MRPL22, Large ribosomal subunit protein uL22m, Saccharomyces cerevisiae

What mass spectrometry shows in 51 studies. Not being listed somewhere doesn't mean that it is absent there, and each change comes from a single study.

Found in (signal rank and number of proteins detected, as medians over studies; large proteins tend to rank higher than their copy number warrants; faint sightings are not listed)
cultured cells	no. 1700 of 3800 (40 studies, middle half 1400 to 2100)
colonies	no. 1600 of 2500 (1 study)
meiotic cells	no. 1800 of 2600 (1 study)

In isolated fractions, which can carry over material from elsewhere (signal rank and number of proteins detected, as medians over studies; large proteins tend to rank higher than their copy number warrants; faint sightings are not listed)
cultured cells, 3,000 g pellet	no. 480 of 3900 (1 study)
cultured cells, 1,000 g pellet	no. 580 of 3900 (1 study)
cultured cells, mitochondria	no. 490 of 2600 (5 studies, 200 to 610)
cultured cells, carbonate-washed membranes	no. 730 of 2900 (1 study)
cultured cells, nucleus	no. 800 of 3400 (1 study)
cultured cells, 24,000 g pellet	no. 960 of 3400 (1 study)
cultured cells, 6,000 g pellet	no. 1200 of 4000 (1 study)

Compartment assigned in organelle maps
mitochondrion	yeast cells

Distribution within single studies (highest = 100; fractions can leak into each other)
fractions of cultured cells: carbonate-washed membranes 100, crude membranes 63, whole 32, ER membranes, Rtn1 immunoisolation 16
fractions of cultured cells: 3,000 g pellet 100, 1,000 g pellet 77, 6,000 g pellet 30, 24,000 g pellet 23, down to 12,000 g pellet 12

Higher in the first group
Saccharomyces cerevisiae cells; ethanol vs glucose as carbon source, wild type: 2× (n=4)
whole cells of Saccharomyces cerevisiae strain BY4741; oleate vs glucose as carbon source: 2× (n=4)

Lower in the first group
Saccharomyces cerevisiae chemostat cultures at dilution rate 0.2 per hour; nitrogen limitation (C/N 30) vs carbon limitation: 1.6× (n=2)
Saccharomyces cerevisiae chemostat cultures at dilution rate 0.2 per hour; nitrogen limitation (C/N 50) vs carbon limitation: 2.6× (n=2)
Saccharomyces cerevisiae chemostat cultures at dilution rate 0.2 per hour; nitrogen limitation (C/N 115) vs carbon limitation: 2.8× (n=2)

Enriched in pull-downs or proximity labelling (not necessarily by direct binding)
anti-HA pull-downs from Saccharomyces cerevisiae cell lysates; HA-PUB1 WT pull-down vs background control pull-down: 260× (n=5)
anti-HA pull-downs from Saccharomyces cerevisiae cell lysates; HA-PUB1 mutant N pull-down vs background control pull-down: 34× (n=5)
TAP pull-downs from Saccharomyces cerevisiae BY4741 cells grown in YPD; Prp43-TAP pull-down vs untagged control pull-down: 10× (n=4)
anti-FLAG pull-downs from Saccharomyces cerevisiae cells; FLAG-tagged Jlp2 pull-down vs HA-tagged Jlp2 control: 12× (n=4)
anti-FLAG pull-downs from lysed mitochondria of Saccharomyces cerevisiae; Phb2-FLAG pull-down vs untagged wild-type control, LDS elution: 4.9× (n=3)